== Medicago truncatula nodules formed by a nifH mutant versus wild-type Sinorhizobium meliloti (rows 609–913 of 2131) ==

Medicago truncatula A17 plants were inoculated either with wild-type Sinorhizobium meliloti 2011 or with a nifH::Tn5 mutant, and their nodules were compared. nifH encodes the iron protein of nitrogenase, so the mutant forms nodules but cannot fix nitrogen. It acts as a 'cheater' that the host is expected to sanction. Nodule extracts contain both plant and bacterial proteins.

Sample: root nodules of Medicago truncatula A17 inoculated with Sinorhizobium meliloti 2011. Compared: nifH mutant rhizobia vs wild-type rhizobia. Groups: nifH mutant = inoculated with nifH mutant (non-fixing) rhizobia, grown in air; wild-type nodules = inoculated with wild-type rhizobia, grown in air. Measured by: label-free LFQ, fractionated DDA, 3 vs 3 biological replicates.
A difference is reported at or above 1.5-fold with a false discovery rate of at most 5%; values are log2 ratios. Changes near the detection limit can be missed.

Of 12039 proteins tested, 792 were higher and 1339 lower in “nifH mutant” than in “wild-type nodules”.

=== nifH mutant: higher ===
- Putative Two pore calcium channel protein (A0A072VBZ7) — +0.9, 3/3 agree
- Transmembrane protein, putative (UKP) [A2Q5V9] — +0.9, 3/3 agree
- Metal transporter Nramp3 protein (11407831) [G7K3Y6] — +0.9, 3/3 agree
- MLO-like protein (G7L8P0) — +0.9, 3/3 agree
- Beta-hexosaminidase (11444497) [G7IQQ5] — +0.9, 3/3 agree
- Caffeic acid O-methyltransferase (25484963) [A0A072VZR2] — +0.9, 3/3 agree
- Hemin-binding outer membrane receptor (shmR) from Sinorhizobium meliloti — +0.9, 3/3 agree
- Calcium-binding EF-hand protein (MTR_2g078340) [A0A072V9A7] — +0.9, 3/3 agree
- Iron-sulfur cluster assembly protein (11439452) [B7FHC6] — +0.9, 3/3 agree
- Disease resistance protein (TIR-NBS-LRR class) (25501118) [A0A072U093] — +0.9, 3/3 agree
- putative transmembrane protein (ID:35966834) from Sinorhizobium meliloti — +0.9, 3/3 agree
- Putative triacylglycerol lipase (11416366) [G7I3I7] — +0.9, 3/3 agree
- Membrane lipoprotein, putative (MTR_4g099120) [A0A072V0D7] — +0.9, 3/3 agree
- Protein DETOXIFICATION (MTR_6g081810) [G7KM48] — +0.9, 3/3 agree
- Glutamate-ammonia ligase (glnII) from Sinorhizobium meliloti — +0.9, 3/3 agree
- Sulfate transporter-like protein (25481906) [A0A072VDZ3] — +0.9, 3/3 agree
- Fructose-1,6-bisphosphatase, cytosolic-like protein (11430747) [G7IL84] — +0.9, 3/3 agree
- hypothetical protein (ID:35966524) from Sinorhizobium meliloti — +0.9, 3/3 agree
- Uncharacterized protein (MTR_8g092670) [G7LC97] — +0.9, 3/3 agree
- LysM receptor kinase K1B (11442199) [G7J6P5] — +0.9, 3/3 agree
- Putative RIN4, pathogenic type III effector avirulence factor Avr cleavage (25500328) [A0A072TXB9] — +0.9, 3/3 agree
- Extracellular dermal glycoprotein (25486097) [A0A072VF47] — +0.9, 3/3 agree
- Phenylalanine ammonia-lyase (11429351) [G7K0Q0] — +0.9, 3/3 agree
- Dirigent protein (25491433) [A0A072UGG3] — +0.9, 3/3 agree
- Aldo/keto reductase family oxidoreductase (11439149) [G7JL30] — +0.9, 3/3 agree
- Nitrate transporter 1 (11432382) [Q2HU43] — +0.9, 3/3 agree
- Uncharacterized protein (25498861) [A0A072UBT1] — +0.9, 2/2 agree
- Molybdenum cofactor biosynthesis protein MoaC (G7K3U1) — +0.9, 3/3 agree
- PLATZ transcription factor family protein (11444446) [G7JSU3] — +0.9, 3/3 agree
- C-4 methylsterol oxidase (G7LFG0) — +0.9, 3/3 agree
- DUF538 family protein (25486617) [B7FGQ9] — +0.9, 3/3 agree
- Defective in cullin neddylation protein (25493982) [A0A072V218] — +0.9, 3/3 agree
- GDSL-like lipase/acylhydrolase (25501670) [A0A072U3S0] — +0.9, 3/3 agree
- PLATZ transcription factor family protein (11444793) [G7LHN8] — +0.9, 3/3 agree
- Putative major facilitator, sugar transporter, major facilitator superfamily (G7LDY1) — +0.9, 3/3 agree
- Endoplasmic reticulum vesicle transporter (25489643) [A0A072UZF4] — +0.9, 3/3 agree
- DUF4050 family protein (A0A072VNX2) — +0.9, 3/3 agree
- DNA-directed RNA polymerase I, II (25498670) [I3SLU4] — +0.9, 3/3 agree
- Carbonic anhydrase (25483945) [A0A072VL48] — +0.9, 3/3 agree
- Putative thioredoxin-like ferredoxin (25497928) [B7FK85] — +0.9, 3/3 agree
- GDSL-like lipase/acylhydrolase (25486022) [A0A072V4A2] — +0.9, 3/3 agree
- C2H2 type zf-met: zinc-finger protein (11435692) [G7KV94] — +0.9, 3/3 agree
- Protein disulfide isomerase (PDI)-like protein (25501353) [A0A072U2K5] — +0.9, 3/3 agree
- Putative major facilitator, sugar transporter, major facilitator superfamily (25482148) [A0A072VFC5] — +0.9, 3/3 agree
- Glutathione S-transferase (25496773) [A0A072UBJ5] — +0.9, 3/3 agree
- Hsp20/alpha crystallin family protein (11434253) [G7KHG4] — +0.9, 3/3 agree
- BolA family transcriptional regulator (25482867) [I3SAF3] — +0.9, 3/3 agree
- Putative EGF-like calcium-binding domain, PA domain-containing protein (25488210) [A0A072VGT5] — +0.9, 3/3 agree
- Carboxypeptidase (G7IT50) — +0.9, 3/3 agree
- Transmembrane protein, putative (11416137) [G7KSN0] — +0.9, 3/3 agree
- Defensin (MTR_3g097390) [A0A072VBV1] — +0.9, 3/3 agree
- Transmembrane protein, putative (11419025) [G7LHY2] — +0.9, 3/3 agree
- Putative soyasapogenol B glucuronide galactosyltransferase (11410090) [G7KU63] — +0.9, 3/3 agree
- putative phosphate import ATP-binding ABC transporter (pstB) from Sinorhizobium meliloti — +0.9, 3/3 agree
- DnaJ heat shock amino-terminal domain protein (MTR_1g096410) [A0A072VP15] — +0.9, 3/3 agree
- putative bacterioferritin (Bfr) (cytochrome B-1) (cytochrome B-557) protein (bfr) from Sinorhizobium meliloti — +0.9, 3/3 agree
- Putative major facilitator superfamily domain-containing protein (11429971) [G7K3E8] — +0.9, 3/3 agree
- Putative 3-dehydroquinate dehydratase (aroQ) from Sinorhizobium meliloti — +0.9, 3/3 agree
- Endonuclease/exonuclease/phosphatase family protein (A0A072V4H3) — +0.9, 3/3 agree
- Histone H2A (11432258) [A2Q335] — +0.9, 3/3 agree
- Carbonic anhydrase (G7K1D3) — +0.9, 3/3 agree
- Carboxypeptidase (11409958) [G7KEB8] — +0.9, 3/3 agree
- Glutathione S-transferase, amino-terminal domain protein (11422349) [G7I2Y3] — +0.9, 3/3 agree
- LRR receptor-like kinase, putative (A0A072U125) — +0.9, 3/3 agree
- 50S ribosomal protein L15 (25485490) [A0A072VRA4] — +0.9, 3/3 agree
- Pre-mRNA-splicing factor RSE1-like protein (G8A1A5) — +0.9, 3/3 agree
- Glycoside hydrolase family 3 protein (11409919) [G7K6A7] — +0.9, 3/3 agree
- Glutaredoxin C4 (11408074) [G7KG98] — +0.9, 3/3 agree
- hypothetical protein (ID:35935215) from Sinorhizobium meliloti — +0.9, 3/3 agree
- M28 Zn-peptidase nicastrin (G7J8R1) — +0.9, 3/3 agree
- Glycosyltransferase (11428919) [A2Q5W9] — +0.9, 3/3 agree
- Syntaxin of plants protein (11427617) [Q2HRW5] — +0.9, 3/3 agree
- Putative nucleotide-binding alpha-beta plait domain-containing protein (G7JRC5) — +0.9, 3/3 agree
- LRR receptor-like kinase family protein (25497757) [A0A072TWU0] — +0.9, 3/3 agree
- Putative Zinc finger, RanBP2-type (25491332) [A0A072UG31] — +0.9, 3/3 agree
- Cytochrome P450 family 71 protein (11436699) [G7K566] — +0.9, 3/3 agree
- Cytochrome P450 94A1 (A0A072U2H0) — +0.9, 3/3 agree
- NADPH:quinone oxidoreductase-like protein (11418281) [G7IW38] — +0.9, 3/3 agree
- hypothetical protein (ID:35973311) from Sinorhizobium meliloti — +0.9, 3/3 agree
- Putative major facilitator, sugar transporter, major facilitator superfamily (G7K2C5) — +0.9, 3/3 agree
- Putative small GTPase superfamily, P-loop containing nucleoside triphosphate hydrolase (11436176) [G7LBB5] — +0.9, 3/3 agree
- Glucan endo-1,3-beta-glucosidase-like protein (11438652) [G7JG52] — +0.9, 3/3 agree
- Fatty acyl-CoA synthetase family protein (A0A072UH65) — +0.9, 3/3 agree
- Periplasmic dipeptide transport protein precursor (ID:35973136) from Sinorhizobium meliloti — +0.9, 3/3 agree
- Lectin receptor kinase (25493724) [A0A072URU9] — +0.9, 3/3 agree
- Mitochondrial pyruvate carrier (Q2HVG0) — +0.9, 3/3 agree
- Putative primosome PriB/single-strand DNA-binding protein (11446584) [G7JRY2] — +0.9, 3/3 agree
- DNA-repair protein XRCC4, putative (11419613) [G7I3Z1] — +0.9, 3/3 agree
- Polyol/monosaccharide transporter 1 (A0A072UM27) — +0.9, 3/3 agree
- 31 kDa ribonucleoprotein (25493685) [A0A072UQW2] — +0.9, 3/3 agree
- Polygalacturonase/glycoside hydrolase family protein (25500842) [A0A072TZ58] — +0.9, 3/3 agree
- Short-chain dehydrogenase/reductase (25499094) [I3SQZ5] — +0.8, 3/3 agree
- PTI1-like tyrosine-kinase (G7IW36) — +0.8, 3/3 agree
- Receptor-like kinase plant (11410159) [G7LCI9] — +0.8, 3/3 agree
- Benzyl alcohol O-benzoyltransferase (25482876) [A0A072VH91] — +0.8, 3/3 agree
- Nodulin-like/MFS transporter (25497805) [A0A072TXV1] — +0.8, 3/3 agree
- Putative DDHD domain, alpha/Beta hydrolase (A0A072UJS6) — +0.8, 3/3 agree
- Putative major facilitator, sugar transporter, major facilitator superfamily (11446664) [G7JSQ2] — +0.8, 3/3 agree
- General substrate transporter (11405364) [A2Q2S7] — +0.8, 3/3 agree
- Cysteine synthase (G7L5N4) — +0.8, 3/3 agree
- Dirigent protein (11437786) [G7KSY8] — +0.8, 2/2 agree
- Peroxidase (25491722) [A0A072UIE4] — +0.8, 3/3 agree
- Glycosyltransferase (11431941) [G7K388] — +0.8, 3/3 agree
- Heat shock transcription factor B2A (11437512) [B7FM72] — +0.8, 3/3 agree
- hypothetical protein (ID:35968771) from Sinorhizobium meliloti — +0.8, 3/3 agree
- Putative S-adenosyl-L-methionine-dependent methyltransferase (A2Q2Z0) — +0.8, 3/3 agree
- Cytochrome P450 family protein (A0A072UY40) — +0.8, 3/3 agree
- putative signal peptide protein (ID:35968104) from Sinorhizobium meliloti — +0.8, 3/3 agree
- Alpha/beta superfamily hydrolase (25495648) [A0A072U8F4] — +0.8, 3/3 agree
- Putative nepenthesin (11408499) [G7I467] — +0.8, 3/3 agree
- High affinity inorganic phosphate transporter (11421342) [A5H2U6] — +0.8, 3/3 agree
- Carbonic anhydrase (25483943) [A0A072VKK0] — +0.8, 3/3 agree
- Methylmalonate-semialdehyde dehydrogenase (11410416) [G7JU35] — +0.8, 3/3 agree
- Hypothetical protein (ID:35968908) from Sinorhizobium meliloti — +0.8, 3/3 agree
- Linker histone H1 and h5 family protein (11410322) [G7J9E3] — +0.8, 3/3 agree
- NADPH:quinone oxidoreductase-like protein (G7IW34) — +0.8, 3/3 agree
- MFS transporter (A0A072VQH4) — +0.8, 3/3 agree
- DEAD-box ATP-dependent RNA helicase (11406386) [G7LEQ4] — +0.8, 3/3 agree
- Protein TIC 55 (11426745) [G7J9S7] — +0.8, 3/3 agree
- hypothetical protein (ID:35937800) from Sinorhizobium meliloti — +0.8, 3/3 agree
- Glutathione S-transferase, amino-terminal domain protein (11418054) [G7KDY4] — +0.8, 3/3 agree
- Putative Longin-like domain-containing protein (11414308) [G7JUL3] — +0.8, 3/3 agree
- Putative transaminase (11439449) [G7J4U4] — +0.8, 3/3 agree
- Macrophage migration inhibition factor-like protein (11415714) [G7KTA5] — +0.8, 3/3 agree
- Nuclear protein (25491224) [A0A072UGM0] — +0.8, 3/3 agree
- Carboxy-terminal region remorin (25485076) [G8A207] — +0.8, 3/3 agree
- ADP-ribosylation factor GTPase-activating AGD12-like protein (11407177) [B7FKB0] — +0.8, 3/3 agree
- Anaerobic nitrite reductase Glb1-3 (Glb1-3) [A0A072TK64] — +0.8, 3/3 agree
- putative trimethylamine methyltransferase (mttB2) from Sinorhizobium meliloti — +0.8, 3/3 agree
- Major intrinsic protein (11429897) [Q2HV44] — +0.8, 3/3 agree
- Fungal proteinase A, aspartic proteinase superfamily protein (11427124) [G7JJA2] — +0.8, 3/3 agree
- U-box kinase family protein (A0A072USQ3) — +0.8, 3/3 agree
- RNA polymerase II transcriptional coactivator (11424996) [G7JC59] — +0.8, 3/3 agree
- E3 ubiquitin-protein ligase RGLG2-like protein (G7J351) — +0.8, 3/3 agree
- DEAD-box ATP-dependent RNA helicase (11421104) [G7L177] — +0.8, 3/3 agree
- Calmodulin-domain kinase CDPK protein (A0A072VTY6) — +0.8, 3/3 agree
- Coumarate 4-hydroxylase (CYP73A3) [Q2MJ09] — +0.8, 3/3 agree
- Lactose ABC transporter,periplasmic solute-binding protein (lacE) from Sinorhizobium meliloti — +0.8, 3/3 agree
- Calcium-dependent lipid-binding (CaLB domain) family protein (11444832) [G7J1I7] — +0.8, 3/3 agree
- Receptor-like serine/threonine-protein kinase (G7LFV1) — +0.8, 3/3 agree
- Late embryogenesis abundant protein (11421614) [G7IK66] — +0.8, 3/3 agree
- Putative tetraspanin/Peripherin (11406473) [G7JRH3] — +0.8, 3/3 agree
- Inositol-3-phosphate synthase (G7J4B5) — +0.8, 3/3 agree
- CASP-like protein (11436150) [G7L9L3] — +0.8, 3/3 agree
- Nodule Cysteine-Rich (NCR) secreted peptide (MTR_5g057910) [G7JXA2] — +0.8, 2/2 agree
- Annexin (11414677) [B7FJY0] — +0.8, 3/3 agree
- LRR receptor-like kinase (25482391) [A0A072VQP2] — +0.8, 3/3 agree
- Papain family cysteine protease (11414263) [G7I5V9] — +0.8, 3/3 agree
- ABC transporter B family protein (11444998) [G7JR11] — +0.8, 3/3 agree
- Methylmalonyl-CoA mutase (bhbA) from Sinorhizobium meliloti — +0.8, 3/3 agree
- ClC chloride channel family protein (11442878) [G7JFF4] — +0.8, 3/3 agree
- Hypothetical protein (ID:35966759) from Sinorhizobium meliloti — +0.8, 3/3 agree

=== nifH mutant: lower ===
- hypothetical protein (ID:35919127) from Sinorhizobium meliloti — -1.2, 3/3 agree
- Putative transcriptional regulator (ID:35935245) from Sinorhizobium meliloti — -1.2, 3/3 agree
- Putative ATP-binding ABC transporter (ID:35973341) from Sinorhizobium meliloti — -1.2, 3/3 agree
- Cold shock transcriptional regulator (cspA1) from Sinorhizobium meliloti — -1.2, 2/2 agree
- GDSL-like lipase/acylhydrolase (11435063) from Medicago truncatula — -1.2, 3/3 agree
- Subtilisin-like serine protease (A0A072V0Q9) from Medicago truncatula — -1.2, 3/3 agree
- Putative small GTPase superfamily, ARF/SAR type, P-loop containing nucleoside triphosphate hydrolase (11427896) from Medicago truncatula — -1.2, 3/3 agree
- hypothetical protein (ID:35968423) from Sinorhizobium meliloti — -1.2, 3/3 agree
- Putative N utilization substance protein B (nusB) from Sinorhizobium meliloti — -1.2, 3/3 agree
- Glycerol-3-phosphate regulon repressor (glpR) from Sinorhizobium meliloti — -1.2, 3/3 agree
- hypothetical protein (ID:35967803) from Sinorhizobium meliloti — -1.2, 3/3 agree
- hypothetical protein (ID:35967091) from Sinorhizobium meliloti — -1.2, 3/3 agree
- putative cystathionine beta-lyase (metC) from Sinorhizobium meliloti — -1.2, 3/3 agree
- hypothetical protein (ID:35937466) from Sinorhizobium meliloti — -1.2, 3/3 agree
- Betaine aldehyde dehydrogenase badh oxidoreductase NAD protein (betB) from Sinorhizobium meliloti — -1.2, 3/3 agree
- Putative oxygen-independent coproporphyrinogen III oxidase (ID:35965747) from Sinorhizobium meliloti — -1.2, 3/3 agree
- Nitrogen assimilation regulatory protein (ntrB) from Sinorhizobium meliloti — -1.2, 3/3 agree
- Putative transcription regulator (ID:35973276) from Sinorhizobium meliloti — -1.2, 3/3 agree
- Putative epimerase (ID:35916521) from Sinorhizobium meliloti — -1.2, 3/3 agree
- olsB from Sinorhizobium meliloti — -1.2, 3/3 agree
- putative NAD-dependent formate dehydrogenase alpha subunit (fdsA) from Sinorhizobium meliloti — -1.2, 3/3 agree
- hypothetical protein (ID:35966800) from Sinorhizobium meliloti — -1.2, 3/3 agree
- C4-dicarboxylate transport sensor protein (dctB) from Sinorhizobium meliloti — -1.2, 3/3 agree
- Tubulin beta chain (11415767) from Medicago truncatula — -1.2, 3/3 agree
- Transcriptional regulator,GntR family (ID:35919459) from Sinorhizobium meliloti — -1.2, 3/3 agree
- putative homoserine O-succinyltransferase (metA) from Sinorhizobium meliloti — -1.2, 3/3 agree
- Serine/Threonine kinase domain protein (MTR_8g088745) from Medicago truncatula — -1.2, 3/3 agree
- HspC2 heat shock protein (hspC2) from Sinorhizobium meliloti — -1.2, 3/3 agree
- MYB-like transcription factor family protein (25493782) from Medicago truncatula — -1.2, 3/3 agree
- Putative sugar isomerase (ID:35936308) from Sinorhizobium meliloti — -1.2, 3/3 agree
- Dihydropyrimidine dehydrogenase family protein (ID:35968488) from Sinorhizobium meliloti — -1.2, 3/3 agree
- Putative peptidase (ID:35965488) from Sinorhizobium meliloti — -1.2, 3/3 agree
- Putative RNA pyrophosphohydrolase (rppH) from Sinorhizobium meliloti — -1.2, 3/3 agree
- Pectinesterase (11444095) from Medicago truncatula — -1.2, 3/3 agree
- Thioredoxin (11405991) from Medicago truncatula — -1.2, 3/3 agree
- Polygalacturonase plant-like protein (11410191) from Medicago truncatula — -1.2, 3/3 agree
- Annexin (11445982) from Medicago truncatula — -1.2, 3/3 agree
- putative ABC transporter (ID:35968245) from Sinorhizobium meliloti — -1.2, 3/3 agree
- hypothetical protein (ID:35918900) from Sinorhizobium meliloti — -1.2, 3/3 agree
- putative general L-amino acid transport permease ABC transporter (aapM) from Sinorhizobium meliloti — -1.2, 3/3 agree
- Putative beta-galactosidase (lacZ2) from Sinorhizobium meliloti — -1.2, 2/2 agree
- hypothetical protein (ID:35968429) from Sinorhizobium meliloti — -1.2, 3/3 agree
- Uncharacterized protein (MTR_2g087830) from Medicago truncatula — -1.2, 3/3 agree
- putative transmembrane protein (ID:35968402) from Sinorhizobium meliloti — -1.2, 3/3 agree
- Leghemoglobin Lb120-1 (11427761) from Medicago truncatula — -1.2, 3/3 agree
- putative GTP-binding protein (era) from Sinorhizobium meliloti — -1.2, 3/3 agree
- putative phosphate regulon sensor histidine kinase transmembrane protein (phoR) from Sinorhizobium meliloti — -1.2, 3/3 agree
- Urease alpha subunit (ureC) from Sinorhizobium meliloti — -1.2, 3/3 agree
- CASP-like protein (MTR_6g007160) from Medicago truncatula — -1.2, 3/3 agree
- Single domain response regulator,mediates the coordination of cell-cycle progression (cpdR1) from Sinorhizobium meliloti — -1.2, 3/3 agree
- Nodule Cysteine-Rich (NCR) secreted peptide (11426411) from Medicago truncatula — -1.2, 3/3 agree
- Ferredoxin-nitrite reductase (11445727) from Medicago truncatula — -1.2, 3/3 agree
- hypothetical protein (ID:35937428) from Sinorhizobium meliloti — -1.2, 3/3 agree
- hypothetical protein (ID:35966092) from Sinorhizobium meliloti — -1.2, 2/2 agree
- putative phosphoglycolate phosphatase (ID:35966336) from Sinorhizobium meliloti — -1.2, 3/3 agree
- hypothetical protein (ID:35966325) from Sinorhizobium meliloti — -1.2, 3/3 agree
- Mandelate racemase/muconate lactonizing enzyme family protein (ID:35936241) from Sinorhizobium meliloti — -1.2, 3/3 agree
- Protein SPIRAL1-like 1 (MTR_5g045310) from Medicago truncatula — -1.1, 3/3 agree
- Putative sulfite reductase (cysI) from Sinorhizobium meliloti — -1.1, 3/3 agree
- Plant regulator RWP-RK family protein (MTR_4g068000) from Medicago truncatula — -1.1, 2/2 agree
- RNA polymerase sigma factor,ECF subfamily protein (rpoE8) from Sinorhizobium meliloti — -1.1, 3/3 agree
- Protein E6 (25493093) from Medicago truncatula — -1.1, 3/3 agree
- Leghemoglobin 1 (LB1) from Medicago truncatula — -1.1, 3/3 agree
- putative oxidoreductase (ID:35936973) from Sinorhizobium meliloti — -1.1, 3/3 agree
- Beta-1,3-galactosyltransferase-like protein (A0A072UEH7) from Medicago truncatula — -1.1, 3/3 agree
- Formate dehydrogenase accessory protein FdhE (fdhE) from Sinorhizobium meliloti — -1.1, 3/3 agree
- Putative GTP-binding protein (engB) from Sinorhizobium meliloti — -1.1, 3/3 agree
- GRAS family transcription factor (A0A072V236) from Medicago truncatula — -1.1, 3/3 agree
- Putative zinc-binding dehydrogenase (ID:35967338) from Sinorhizobium meliloti — -1.1, 3/3 agree
- putative oxidoreductase (ID:35967719) from Sinorhizobium meliloti — -1.1, 3/3 agree
- Glutathione-S-transferase (gst17) from Sinorhizobium meliloti — -1.1, 3/3 agree
- 3,4-dihydroxy-2-butanone 4-phosphate synthase (11418835) from Medicago truncatula — -1.1, 3/3 agree
- Hypothetical protein (ID:35919015) from Sinorhizobium meliloti — -1.1, 2/2 agree
- Putative sugar amine ABC transporter,ATP-binding protein (ID:35936529) from Sinorhizobium meliloti — -1.1, 3/3 agree
- hypothetical protein (ID:35918872) from Sinorhizobium meliloti — -1.1, 3/3 agree
- putative beta-glucosidase (ID:35969049) from Sinorhizobium meliloti — -1.1, 3/3 agree
- putative signal peptide protein (ID:35968759) from Sinorhizobium meliloti — -1.1, 3/3 agree
- Nodule Cysteine-Rich (NCR) secreted peptide (MTR_5g069530) from Medicago truncatula — -1.1, 3/3 agree
- putative Xaa-Pro dipeptidase,involved in ectoine utilization (eutD) from Sinorhizobium meliloti — -1.1, 3/3 agree
- Brassinosteroid insensitive 1-associated receptor kinase (11426534) from Medicago truncatula — -1.1, 3/3 agree
- Putative molybdate-binding periplasmic ABC transporter (modA) from Sinorhizobium meliloti — -1.1, 3/3 agree
- Putative alcohol dehydrogenase (11411514) from Medicago truncatula — -1.1, 3/3 agree
- putative GTP-binding protein membrane (lepA) from Sinorhizobium meliloti — -1.1, 3/3 agree
- Putative phosphate starvation-inducible protein PhoH,predicted ATPase (phoH) from Sinorhizobium meliloti — -1.1, 3/3 agree
- Putative DNA polymerase III,delta subunit (ID:35973449) from Sinorhizobium meliloti — -1.1, 3/3 agree
- Putative tetrapyrrole methylase (ID:35965704) from Sinorhizobium meliloti — -1.1, 3/3 agree
- MsbA-like saccharide exporting ABC transporter protein,consisting of ATP-binding and permease domains (exsA) from Sinorhizobium meliloti — -1.1, 3/3 agree
- putative xanthine dehydrogenase (xdhA1) from Sinorhizobium meliloti — -1.1, 3/3 agree
- Inositol 2-dehydrogenase (idhA) from Sinorhizobium meliloti — -1.1, 3/3 agree
- Putative dual-specificity kinase TKL-Pl-4 family (11416146) from Medicago truncatula — -1.1, 3/3 agree
- Cyclin-dependent kinase C-2 (25488867) from Medicago truncatula — -1.1, 3/3 agree
- Putative transcriptional regulator (ID:35965819) from Sinorhizobium meliloti — -1.1, 3/3 agree
- Hypothetical protein (ID:35965266) from Sinorhizobium meliloti — -1.1, 3/3 agree
- putative N-acetylmuramoyl-L-alanine amidase (amiD) from Sinorhizobium meliloti — -1.1, 3/3 agree
- RepB2 replication protein (repB2) from Sinorhizobium meliloti — -1.1, 3/3 agree
- hypothetical protein (ID:35966777) from Sinorhizobium meliloti — -1.1, 3/3 agree
- Ferredoxin (11415783) from Medicago truncatula — -1.1, 2/2 agree
- putative glutamate synthase small chain (ID:35968486) from Sinorhizobium meliloti — -1.1, 3/3 agree
- ABC transporter,ATP-binding protein (btuD) from Sinorhizobium meliloti — -1.1, 2/2 agree
- putative lipoic acid synthetase (lipA) from Sinorhizobium meliloti — -1.1, 3/3 agree
- hypothetical protein,ATP binding protein (ID:35968388) from Sinorhizobium meliloti — -1.1, 3/3 agree
- hypothetical protein (ID:35969023) from Sinorhizobium meliloti — -1.1, 3/3 agree
- hypothetical protein (ID:35966964) from Sinorhizobium meliloti — -1.1, 3/3 agree
- Acyl thioesterase-like protein (11432468) from Medicago truncatula — -1.1, 3/3 agree
- High affinity inorganic phosphate transporter (25499256) from Medicago truncatula — -1.1, 3/3 agree
- Putative outer membrane protein (ID:35966987) from Sinorhizobium meliloti — -1.1, 3/3 agree
- putative phosphoenolpyruvate phosphotransferase PtsP (enzyme I-NTR) (ptsP) from Sinorhizobium meliloti — -1.1, 3/3 agree
- Putative anaerobic dimethyl sulfoxide reductase chain A (dmsA) from Sinorhizobium meliloti — -1.1, 3/3 agree
- Two-component histidine kinase,stationary-phase regulator of cell surface physiology and symbiosis (cbrA) from Sinorhizobium meliloti — -1.1, 3/3 agree
- RNA polymerase sigma-54 factor (rpoN) from Sinorhizobium meliloti — -1.1, 3/3 agree
- hypothetical protein (ID:35967667) from Sinorhizobium meliloti — -1.1, 3/3 agree
- Hypothetical protein (ID:35916254) from Sinorhizobium meliloti — -1.1, 3/3 agree
- RepA2 replication protein (repA2) from Sinorhizobium meliloti — -1.1, 3/3 agree
- Putative thymidylate kinase,dTMP kinase (tmk) from Sinorhizobium meliloti — -1.1, 3/3 agree
- Putative ATP-binding ABC transporter (ID:35967773) from Sinorhizobium meliloti — -1.1, 3/3 agree
- putative dioxygenase (ID:35936655) from Sinorhizobium meliloti — -1.1, 3/3 agree
- putative CTP synthase (pyrG) from Sinorhizobium meliloti — -1.1, 3/3 agree
- Putative glutamate 5-kinase (proB2) from Sinorhizobium meliloti — -1.1, 3/3 agree
- hypothetical protein (ID:35937434) from Sinorhizobium meliloti — -1.1, 2/2 agree
- Acetylornithine aminotransferase (argD) from Sinorhizobium meliloti — -1.1, 3/3 agree
- Nodule Cysteine-Rich (NCR) secreted peptide (MTR_7g071310) from Medicago truncatula — -1.1, 3/3 agree
- Two component response regulator,essential for acid-tolerance (actR) from Sinorhizobium meliloti — -1.1, 3/3 agree
- hypothetical protein (ID:35966938) from Sinorhizobium meliloti — -1.1, 3/3 agree
- FdxN ferredoxin (fdxN) from Sinorhizobium meliloti — -1.1, 3/3 agree
- Inositol monophosphatase family protein (ID:35966332) from Sinorhizobium meliloti — -1.1, 3/3 agree
- Putative ATPase, AAA-type, core, AAA-type ATPase domain-containing protein (11419690) from Medicago truncatula — -1.1, 3/3 agree
- putative pantoate--beta-alanine ligase (panC) from Sinorhizobium meliloti — -1.1, 3/3 agree
- Transcription regulator (phrR) from Sinorhizobium meliloti — -1.1, 3/3 agree
- RmlC-type cupin (A0A072UNW8) from Medicago truncatula — -1.1, 3/3 agree
- Putative DNA polymerase III,delta subunit (ID:35967383) from Sinorhizobium meliloti — -1.1, 3/3 agree
- NADH glutamate synthase (25482265) from Medicago truncatula — -1.1, 3/3 agree
- putative UDP-3-O-3-hydroxymyristoyl N-acetylglucosamine deacetylase (lpxC) from Sinorhizobium meliloti — -1.1, 3/3 agree
- Putative short chain acyl-CoA transferase (ID:35973412) from Sinorhizobium meliloti — -1.1, 3/3 agree
- Zinc finger CCCH domain protein (11435155) from Medicago truncatula — -1.1, 3/3 agree
- hypothetical protein (ID:35973235) from Sinorhizobium meliloti — -1.1, 3/3 agree
- Protein DETOXIFICATION (11443583) from Medicago truncatula — -1.1, 3/3 agree
- Putative glycosyltransferase (ID:35936399) from Sinorhizobium meliloti — -1.1, 3/3 agree
- hypothetical protein (ID:35966713) from Sinorhizobium meliloti — -1.1, 3/3 agree
- putative tryptophanyl-tRNA synthetase (trpS) from Sinorhizobium meliloti — -1.1, 3/3 agree
- Kinase interacting (KIP1-like) family protein (11408596) from Medicago truncatula — -1.1, 3/3 agree
- putative nitrogen regulation protein (ntrX) from Sinorhizobium meliloti — -1.1, 3/3 agree
- Putative polysaccharide deacetylase (ID:35936463) from Sinorhizobium meliloti — -1.1, 3/3 agree
- Putative thiamine biosynthesis oxidoreductase (thiO) from Sinorhizobium meliloti — -1.1, 3/3 agree
- Hypothetical protein (ID:35966700) from Sinorhizobium meliloti — -1.1, 3/3 agree
- Putative ribosomal RNA small subunit methyltransferase B (rsmB1) from Sinorhizobium meliloti — -1.1, 3/3 agree
- Putative proline iminopeptidase (pip1) from Sinorhizobium meliloti — -1.1, 3/3 agree
- hypothetical protein (ID:35968829) from Sinorhizobium meliloti — -1.1, 3/3 agree
- hypothetical protein (ID:35968508) from Sinorhizobium meliloti — -1.1, 3/3 agree
- Alcohol dehydrogenase (ID:35934798) from Sinorhizobium meliloti — -1.1, 3/3 agree
- Putative opine dehydrogenase (ID:35935102) from Sinorhizobium meliloti — -1.1, 3/3 agree
- Histidine ABC transporter,ATP-binding protein (hisV) from Sinorhizobium meliloti — -1.1, 3/3 agree
- putative transmembrane protein (ID:35973304) from Sinorhizobium meliloti — -1.1, 3/3 agree
- hypothetical protein (ID:35965964) from Sinorhizobium meliloti — -1.1, 3/3 agree